**Macaca fascicularis ECHDC1 – Ethylmalonyl-CoA decarboxylase 1**

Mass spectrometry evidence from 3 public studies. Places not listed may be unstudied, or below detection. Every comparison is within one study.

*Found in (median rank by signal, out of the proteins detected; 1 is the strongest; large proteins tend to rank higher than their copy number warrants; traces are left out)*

liver  rank 950 of 4300 (1 study)
spinal cord  rank 1600 of 5200 (1 study)
cerebral cortex  rank 2500 of 5300 (1 study)

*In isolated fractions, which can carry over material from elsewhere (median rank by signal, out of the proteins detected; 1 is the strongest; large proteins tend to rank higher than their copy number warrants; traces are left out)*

cerebral cortex, synaptosomes  rank 2300 of 7900 (1 study)